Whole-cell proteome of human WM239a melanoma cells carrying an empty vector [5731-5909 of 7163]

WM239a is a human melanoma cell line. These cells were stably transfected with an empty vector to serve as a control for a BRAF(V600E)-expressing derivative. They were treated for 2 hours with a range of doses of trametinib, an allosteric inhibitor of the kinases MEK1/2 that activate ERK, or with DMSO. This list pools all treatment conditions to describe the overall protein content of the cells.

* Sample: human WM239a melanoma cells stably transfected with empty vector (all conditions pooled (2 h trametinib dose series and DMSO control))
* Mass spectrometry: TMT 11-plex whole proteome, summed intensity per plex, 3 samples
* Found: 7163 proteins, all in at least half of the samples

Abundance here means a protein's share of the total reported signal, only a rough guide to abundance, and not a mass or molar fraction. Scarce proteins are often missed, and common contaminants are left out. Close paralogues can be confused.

| rank | gene name | description | share (ppm) | detected in |
| --- | --- | --- | --- | --- |
| 5731 | ARLN | Sarcoplasmic/endoplasmic reticulum calcium ATPase regulator ARLN | 2.4 | 3/3 |
| 5732 | GAS2L3 | GAS2-like protein 3 | 2.4 | 3/3 |
| 5733 | GTF2H3 | General transcription factor IIH subunit 3 | 2.4 | 3/3 |
| 5734 | WDR37 | WD repeat-containing protein 37 | 2.4 | 3/3 |
| 5735 | PPP1R12B | Protein phosphatase 1 regulatory subunit 12B | 2.4 | 3/3 |
| 5736 | TYW5 | tRNA wybutosine-synthesizing protein 5 | 2.4 | 3/3 |
| 5737 | TADA3 | Transcriptional adapter 3 | 2.4 | 3/3 |
| 5738 | LRRC14 | Leucine-rich repeat-containing protein 14 | 2.4 | 3/3 |
| 5739 | GALNT11 | Polypeptide N-acetylgalactosaminyltransferase 11 | 2.4 | 3/3 |
| 5740 | CHTF18 | Chromosome transmission fidelity protein 18 homolog | 2.4 | 3/3 |
| 5741 | CFI | Complement factor I | 2.4 | 3/3 |
| 5742 | ARB2A | Cotranscriptional regulator ARB2A | 2.4 | 2/3 |
| 5743 | PTPRA | Receptor-type tyrosine-protein phosphatase alpha | 2.4 | 3/3 |
| 5744 | NUP35 | Nucleoporin NUP35 | 2.4 | 2/3 |
| 5745 | DCAF6 | DDB1- and CUL4-associated factor 6 | 2.4 | 3/3 |
| 5746 | GMNN | Geminin | 2.4 | 3/3 |
| 5747 | CCNYL1 | Cyclin-Y-like protein 1 | 2.4 | 3/3 |
| 5748 | MTFMT | Methionyl-tRNA formyltransferase, mitochondrial | 2.4 | 3/3 |
| 5749 | FAM111B | Serine protease FAM111B | 2.4 | 3/3 |
| 5750 | CAMK2G | Calcium/calmodulin-dependent protein kinase type II subunit gamma | 2.4 | 3/3 |
| 5751 | EBAG9 | Receptor-binding cancer antigen expressed on SiSo cells | 2.4 | 2/3 |
| 5752 | CRIPT | Cysteine-rich PDZ-binding protein | 2.4 | 2/3 |
| 5753 | ARV1 | Protein ARV1 | 2.4 | 3/3 |
| 5754 | SH3TC1 | SH3 domain and tetratricopeptide repeat-containing protein 1 | 2.4 | 2/3 |
| 5755 | LRP10 | Low-density lipoprotein receptor-related protein 10 | 2.4 | 3/3 |
| 5756 | ZC3H12C | Probable ribonuclease ZC3H12C | 2.4 | 3/3 |
| 5757 | FHL3 | Four and a half LIM domains protein 3 | 2.4 | 3/3 |
| 5758 | IRF9 | Interferon regulatory factor 9 | 2.4 | 3/3 |
| 5759 | GTF3A | Transcription factor IIIA | 2.4 | 3/3 |
| 5760 | NEK4 | Serine/threonine-protein kinase Nek4 | 2.4 | 2/3 |
| 5761 | TAF4 | Transcription initiation factor TFIID subunit 4 | 2.4 | 3/3 |
| 5762 | MT-CYB | Cytochrome b | 2.4 | 3/3 |
| 5763 | SELENOT | Thioredoxin reductase-like selenoprotein T | 2.4 | 3/3 |
| 5764 | IPO13 | Importin-13 | 2.4 | 3/3 |
| 5765 | PAFAH2 | Platelet-activating factor acetylhydrolase 2, cytoplasmic | 2.4 | 3/3 |
| 5766 | FEZ2 | Fasciculation and elongation protein zeta-2 | 2.4 | 3/3 |
| 5767 | TMC6 | Transmembrane channel-like protein 6 | 2.4 | 3/3 |
| 5768 | PRKAB2 | 5'-AMP-activated protein kinase subunit beta-2 | 2.4 | 3/3 |
| 5769 | MEX3C | RNA-binding E3 ubiquitin-protein ligase MEX3C | 2.3 | 3/3 |
| 5770 | FCSK | L-fucose kinase | 2.3 | 3/3 |
| 5771 | BTN2A1 | Butyrophilin subfamily 2 member A1 | 2.3 | 3/3 |
| 5772 | RAD18 | E3 ubiquitin-protein ligase RAD18 | 2.3 | 3/3 |
| 5773 | OPTN | Optineurin | 2.3 | 2/3 |
| 5774 | TSEN15 | tRNA-splicing endonuclease subunit Sen15 | 2.3 | 3/3 |
| 5775 | GNB1L | Guanine nucleotide-binding protein subunit beta-like protein 1 | 2.3 | 2/3 |
| 5776 | TMEM223 | Transmembrane protein 223 | 2.3 | 2/3 |
| 5777 | ZNHIT2 | Zinc finger HIT domain-containing protein 2 | 2.3 | 2/3 |
| 5778 | CROT | Peroxisomal carnitine O-octanoyltransferase | 2.3 | 3/3 |
| 5779 | FIGNL1 | Fidgetin-like protein 1 | 2.3 | 3/3 |
| 5780 | DHX40 | Probable ATP-dependent RNA helicase DHX40 | 2.3 | 3/3 |
| 5781 | GEMIN2 | Gem-associated protein 2 | 2.3 | 3/3 |
| 5782 | ZNF787 | Zinc finger protein 787 | 2.3 | 2/3 |
| 5783 | IFT52 | Intraflagellar transport protein 52 homolog | 2.3 | 3/3 |
| 5784 | PLS1 | Plastin-1 | 2.3 | 3/3 |
| 5785 | MTRES1 | Mitochondrial transcription rescue factor 1 | 2.3 | 3/3 |
| 5786 | DSCC1 | Sister chromatid cohesion protein DCC1 | 2.3 | 2/3 |
| 5787 | DNLZ | DNL-type zinc finger protein | 2.3 | 3/3 |
| 5788 | TWSG1 | Twisted gastrulation protein homolog 1 | 2.3 | 3/3 |
| 5789 | ZWINT | Outer kinetochore KNL1 complex subunit ZWINT | 2.3 | 3/3 |
| 5790 | THAP12 | 52 kDa repressor of the inhibitor of the protein kinase | 2.3 | 3/3 |
| 5791 | ATXN1L | Ataxin-1-like | 2.3 | 3/3 |
| 5792 | HYI | Putative hydroxypyruvate isomerase | 2.3 | 3/3 |
| 5793 | CNKSR2 | Connector enhancer of kinase suppressor of ras 2 | 2.3 | 2/3 |
| 5794 | ISG20L2 | Interferon-stimulated 20 kDa exonuclease-like 2 | 2.3 | 3/3 |
| 5795 | JMJD1C | Probable JmjC domain-containing histone demethylation protein 2C | 2.3 | 3/3 |
| 5796 | CTIF | CBP80/20-dependent translation initiation factor | 2.3 | 2/3 |
| 5797 | PCTP | Phosphatidylcholine transfer protein | 2.3 | 3/3 |
| 5798 | DNAJC6 | Auxilin | 2.3 | 3/3 |
| 5799 | MYO19 | Unconventional myosin-XIX | 2.3 | 3/3 |
| 5800 | CDC45 | Cell division control protein 45 homolog | 2.3 | 3/3 |
| 5801 | ABCC2 | ATP-binding cassette sub-family C member 2 | 2.3 | 3/3 |
| 5802 | SCAMP2 | Secretory carrier-associated membrane protein 2 | 2.3 | 2/3 |
| 5803 | RPP25L | Ribonuclease P protein subunit p25-like protein | 2.3 | 3/3 |
| 5804 | IP6K1 | Inositol hexakisphosphate kinase 1 | 2.3 | 3/3 |
| 5805 | FBXO9 | F-box only protein 9 | 2.3 | 3/3 |
| 5806 | TRIM41 | E3 ubiquitin-protein ligase TRIM41 | 2.3 | 3/3 |
| 5807 | TNFRSF12A | Tumor necrosis factor receptor superfamily member 12A | 2.3 | 3/3 |
| 5808 | CAV2 | Caveolin-2 | 2.3 | 2/3 |
| 5809 | MADD | MAP kinase-activating death domain protein | 2.3 | 3/3 |
| 5810 | WIPF2 | WAS/WASL-interacting protein family member 2 | 2.3 | 3/3 |
| 5811 | CDC42EP4 | Cdc42 effector protein 4 | 2.3 | 3/3 |
| 5812 | EDNRB | Endothelin receptor type B | 2.3 | 3/3 |
| 5813 | CWC25 | Pre-mRNA-splicing factor CWC25 homolog | 2.3 | 3/3 |
| 5814 | METTL15 | 12S rRNA N(4)-cytidine methyltransferase METTL15 | 2.2 | 3/3 |
| 5815 | CTDSPL | CTD small phosphatase-like protein | 2.2 | 3/3 |
| 5816 | PRKCE | Protein kinase C epsilon type | 2.2 | 2/3 |
| 5817 | FOXO3 | Forkhead box protein O3 | 2.2 | 3/3 |
| 5818 | GGT7 | Glutathione hydrolase 7 | 2.2 | 3/3 |
| 5819 | APBB1 | Amyloid beta precursor protein binding family B member 1 | 2.2 | 3/3 |
| 5820 | ZBTB1 | Zinc finger and BTB domain-containing protein 1 | 2.2 | 3/3 |
| 5821 | TNRC18 | Trinucleotide repeat-containing gene 18 protein | 2.2 | 2/3 |
| 5822 | MPI | Mannose-6-phosphate isomerase | 2.2 | 3/3 |
| 5823 | MON1A | Vacuolar fusion protein MON1 homolog A | 2.2 | 2/3 |
| 5824 | PAX3 | Paired box protein Pax-3 | 2.2 | 3/3 |
| 5825 | KCTD3 | BTB/POZ domain-containing protein KCTD3 | 2.2 | 3/3 |
| 5826 | PRPF18 | Pre-mRNA-splicing factor 18 | 2.2 | 3/3 |
| 5827 | CRELD1 | Protein disulfide isomerase CRELD1 | 2.2 | 3/3 |
| 5828 | COQ7 | NADPH-dependent 3-demethoxyubiquinone 3-hydroxylase, mitochondrial | 2.2 | 2/3 |
| 5829 | RANGRF | Ran guanine nucleotide release factor | 2.2 | 3/3 |
| 5830 | RBIS | Ribosomal biogenesis factor | 2.2 | 3/3 |
| 5831 | B3GALT6 | Beta-1,3-galactosyltransferase 6 | 2.2 | 3/3 |
| 5832 | ABHD17B | Alpha/beta hydrolase domain-containing protein 17B | 2.2 | 2/3 |
| 5833 | DGLUCY | D-glutamate cyclase, mitochondrial | 2.2 | 3/3 |
| 5834 | PNPLA2 | Patatin-like phospholipase domain-containing protein 2 | 2.2 | 2/3 |
| 5835 | PTPRK | Receptor-type tyrosine-protein phosphatase kappa | 2.2 | 3/3 |
| 5836 | RAB6B | Ras-related protein Rab-6B | 2.2 | 3/3 |
| 5837 | C1GALT1C1 | C1GALT1-specific chaperone 1 | 2.2 | 3/3 |
| 5838 | SAGE1 | Sarcoma antigen 1 | 2.2 | 3/3 |
| 5839 | SCLY | Selenocysteine lyase | 2.2 | 2/3 |
| 5840 | RAB11FIP5 | Rab11 family-interacting protein 5 | 2.2 | 3/3 |
| 5841 | WDR59 | GATOR2 complex protein WDR59 | 2.2 | 3/3 |
| 5842 | RASSF4 | Ras association domain-containing protein 4 | 2.2 | 3/3 |
| 5843 | ACTR6 | Actin-related protein 6 | 2.2 | 3/3 |
| 5844 | BTBD2 | BTB/POZ domain-containing protein 2 | 2.2 | 3/3 |
| 5845 | MOB3A | MOB kinase activator 3A | 2.2 | 3/3 |
| 5846 | WAC | WW domain-containing adapter protein with coiled-coil | 2.2 | 3/3 |
| 5847 | HTRA1 | Serine protease HTRA1 | 2.2 | 3/3 |
| 5848 | NCKIPSD | NCK-interacting protein with SH3 domain | 2.2 | 3/3 |
| 5849 | HLCS | Biotin--protein ligase | 2.2 | 3/3 |
| 5850 | SGCB | Beta-sarcoglycan | 2.2 | 3/3 |
| 5851 | APH1A | Gamma-secretase subunit APH-1A | 2.2 | 2/3 |
| 5852 | TSPYL1 | Testis-specific Y-encoded-like protein 1 | 2.2 | 3/3 |
| 5853 | PPTC7 | Protein phosphatase PTC7 homolog | 2.2 | 3/3 |
| 5854 | VEZF1 | Vascular endothelial zinc finger 1 | 2.2 | 3/3 |
| 5855 | COX15 | Heme A synthase COX15 | 2.2 | 3/3 |
| 5856 | SLC39A8 | Metal cation symporter ZIP8 | 2.2 | 3/3 |
| 5857 | MVB12A | Multivesicular body subunit 12A | 2.2 | 2/3 |
| 5858 | PRKD2 | Serine/threonine-protein kinase D2 | 2.2 | 3/3 |
| 5859 | HIF1AN | Hypoxia-inducible factor 1-alpha inhibitor | 2.2 | 3/3 |
| 5860 | C1orf198 | Uncharacterized protein C1orf198 | 2.2 | 3/3 |
| 5861 | ECD | Protein ecdysoneless homolog | 2.2 | 3/3 |
| 5862 | HAUS3 | HAUS augmin-like complex subunit 3 | 2.2 | 3/3 |
| 5863 | KLHDC4 | Kelch domain-containing protein 4 | 2.2 | 3/3 |
| 5864 | POP4 | Ribonuclease P protein subunit p29 | 2.2 | 3/3 |
| 5865 | POLR3G | DNA-directed RNA polymerase III subunit RPC7 | 2.2 | 3/3 |
| 5866 | RNASEH1 | Ribonuclease H1 | 2.1 | 3/3 |
| 5867 | PCDHB8 | Protocadherin beta-8 | 2.1 | 3/3 |
| 5868 | ARL14EP | ARL14 effector protein | 2.1 | 2/3 |
| 5869 | BUD13 | BUD13 homolog | 2.1 | 3/3 |
| 5870 | TTC39C | Tetratricopeptide repeat protein 39C | 2.1 | 3/3 |
| 5871 | COL4A1 | Collagen alpha-1(IV) chain | 2.1 | 2/3 |
| 5872 | COQ10B | Coenzyme Q-binding protein COQ10 homolog B, mitochondrial | 2.1 | 3/3 |
| 5873 | KCTD5 | BTB/POZ domain-containing protein KCTD5 | 2.1 | 2/3 |
| 5874 | ILRUN | Protein ILRUN | 2.1 | 3/3 |
| 5875 | E2F4 | Transcription factor E2F4 | 2.1 | 3/3 |
| 5876 | LRMDA | Leucine-rich melanocyte differentiation-associated protein | 2.1 | 3/3 |
| 5877 | SLC9A6 | Sodium/hydrogen exchanger 6 | 2.1 | 3/3 |
| 5878 | KALRN | Kalirin | 2.1 | 2/3 |
| 5879 | PHKB | Phosphorylase b kinase regulatory subunit beta | 2.1 | 3/3 |
| 5880 | DCP1B | mRNA-decapping enzyme 1B | 2.1 | 2/3 |
| 5881 | SPIRE1 | Protein spire homolog 1 | 2.1 | 3/3 |
| 5882 | ZNF316 | Zinc finger protein 316 | 2.1 | 2/3 |
| 5883 | MED22 | Mediator of RNA polymerase II transcription subunit 22 | 2.1 | 2/3 |
| 5884 | CMTR2 | Cap-specific mRNA (nucleoside-2'-O-)-methyltransferase 2 | 2.1 | 3/3 |
| 5885 | HFE | Hereditary hemochromatosis protein | 2.1 | 3/3 |
| 5886 | POP5 | Ribonuclease P/MRP protein subunit POP5 | 2.1 | 3/3 |
| 5887 | PARP12 | Protein mono-ADP-ribosyltransferase PARP12 | 2.1 | 3/3 |
| 5888 | NBR1 | Next to BRCA1 gene 1 protein | 2.1 | 3/3 |
| 5889 | PACC1 | Proton-activated chloride channel | 2.1 | 3/3 |
| 5890 | RING1 | E3 ubiquitin-protein ligase RING1 | 2.1 | 3/3 |
| 5891 | FBXL20 | F-box/LRR-repeat protein 20 | 2.1 | 3/3 |
| 5892 | FBXO21 | F-box only protein 21 | 2.1 | 3/3 |
| 5893 | TMOD1 | Tropomodulin-1 | 2.1 | 2/3 |
| 5894 | ZFX/ZFY | Zinc finger X-chromosomal protein | 2.1 | 3/3 |
| 5895 | ANTXR2 | Anthrax toxin receptor 2 | 2.1 | 3/3 |
| 5896 | NSMCE4A | Non-structural maintenance of chromosomes element 4 homolog A | 2.1 | 3/3 |
| 5897 | ZBTB41 | Zinc finger and BTB domain-containing protein 41 | 2.1 | 3/3 |
| 5898 | PARS2 | Probable proline--tRNA ligase, mitochondrial | 2.1 | 2/3 |
| 5899 | MBNL2 | Muscleblind-like protein 2 | 2.1 | 3/3 |
| 5900 | BARD1 | BRCA1-associated RING domain protein 1 | 2.1 | 3/3 |
| 5901 | RNF5 | E3 ubiquitin-protein ligase RNF5 | 2.1 | 3/3 |
| 5902 | PCYOX1L | Prenylcysteine oxidase 1-like | 2.1 | 3/3 |
| 5903 | GBP1 | Guanylate-binding protein 1 | 2.1 | 3/3 |
| 5904 | SMIM26 | Small integral membrane protein 26 | 2.1 | 3/3 |
| 5905 | POLE2 | DNA polymerase epsilon subunit 2 | 2.1 | 3/3 |
| 5906 | ALKBH7 | Alpha-ketoglutarate-dependent dioxygenase alkB homolog 7, mitochondrial | 2.1 | 3/3 |
| 5907 | NBEA | Neurobeachin | 2 | 3/3 |
| 5908 | ECT2 | Protein ECT2 | 2 | 2/3 |
| 5909 | DPCD | Protein DPCD | 2 | 3/3 |